LOC100282887, Peptidyl-prolyl cis-trans isomerase, Zea mays

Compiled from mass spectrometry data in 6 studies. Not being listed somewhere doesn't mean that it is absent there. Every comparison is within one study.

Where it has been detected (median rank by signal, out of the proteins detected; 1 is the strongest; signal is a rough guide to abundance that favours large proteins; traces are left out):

leaf (Zea mays with Bipolaris maydis): no. 66 of 680 (1 study)
leaf: no. 260 of 1500 (3 studies, 120 to 310)
root: no. 1000 of 2200 (1 study)

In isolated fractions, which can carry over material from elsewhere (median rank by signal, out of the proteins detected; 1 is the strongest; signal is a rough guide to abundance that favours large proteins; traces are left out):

leaf, depleted of abundant proteins: no. 210 of 2100 (1 study)

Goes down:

PEG osmotic stress vs control in sensitive line — leaves of popcorn maize seedlings of the osmotic-sensitive inbred line 1877-3 — 3.1x (n=3)